# Fbxl22 (F-box and leucine-rich protein 22) in Mus musculus

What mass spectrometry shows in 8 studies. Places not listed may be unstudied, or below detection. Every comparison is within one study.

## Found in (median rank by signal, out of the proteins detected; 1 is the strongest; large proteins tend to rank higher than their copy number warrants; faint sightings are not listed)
* cardiac outflow tract — no. 1100 of 6200 (1 study)
* cardiomyocytes — no. 1400 of 5500 (1 study)
* bone marrow — no. 2000 of 6200 (1 study)
* soleus muscle — no. 2100 of 4800 (1 study)
* thoracic aorta — no. 3400 of 7900 (1 study)
* peritoneal exudate cells — no. 2700 of 4700 (1 study)
* heart — no. 3000 of 5500 (1 study)
* stomach — no. 4800 of 7100 (1 study)

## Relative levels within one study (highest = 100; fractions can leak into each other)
* bone marrow 100, stomach 21, large intestine 17, subcutaneous white adipose tissue 16

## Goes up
* primary B cells from mouse lymph nodes | activated vs naive | 2.7-fold (n=3)